## Pseudomonas putida rplJ, Large ribosomal subunit protein uL10

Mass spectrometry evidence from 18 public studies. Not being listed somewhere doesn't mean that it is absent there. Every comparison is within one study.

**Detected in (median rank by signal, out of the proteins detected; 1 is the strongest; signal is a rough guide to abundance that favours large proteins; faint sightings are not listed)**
cultured cells: #45 of 2000 (17 studies, middle half 32 to 70)

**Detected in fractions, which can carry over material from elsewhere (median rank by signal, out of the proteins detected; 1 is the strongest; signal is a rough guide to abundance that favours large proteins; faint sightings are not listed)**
cultured cells, membranes: #25 of 2400 (1 study)

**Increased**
p-coumarate added to D-alanine and L-malate vs D-alanine and L-malate alone [engineered Pseudomonas putida KT2440 strain grown in M9 minimal medium]: 1.5-fold (n=3)

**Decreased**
2-aminoethylphosphonate as sole phosphorus source vs low phosphate [membrane-enriched fraction of cultured Pseudomonas putida BIRD-1 ΔaepXVW mutant cells]: 1.9-fold (n=3)
CRISPRi PP_0813+PP_0814+PP_0815 vs control strain [Pseudomonas putida KT2440 CRISPRi strains engineered for isoprenol production]: 1.7-fold (n=3)

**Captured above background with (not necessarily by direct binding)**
PQQ2 probe vs native PQQ [Pseudomonas putida KT2440 cells labeled in situ and enriched on streptavidin]: 2.4-fold (n=4)